Title: Rattus norvegicus C-type lectin domain family 3, member B (LOC100912012) [D3ZUU6]

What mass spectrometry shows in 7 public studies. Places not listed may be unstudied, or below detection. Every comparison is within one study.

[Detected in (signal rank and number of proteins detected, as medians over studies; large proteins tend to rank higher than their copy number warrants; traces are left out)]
  cerebrospinal fluid	rank 190 of 480 (1 study)
  bronchoalveolar lavage fluid	rank 520 of 1100 (1 study)
  heart	rank 2000 of 3200 (2 studies, 1300 to 2700)
  liver	rank 2600 of 4100 (1 study)
  neurointermediate lobe of pituitary	rank 4800 of 7800 (1 study)

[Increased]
  doxorubicin vs saline, in hearts of young Sprague-Dawley rats, males and females pooled: 1.6x (n=6)

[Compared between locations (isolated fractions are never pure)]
  defect callus with scaffold vs contralateral bone, non-diabetic rats, 21 days, in femoral bone tissue of rats: 2x lower (n=4)
  defect callus with scaffold vs contralateral bone, diabetic rats, 21 days, in femoral bone tissue of rats: 1.7x lower (n=4)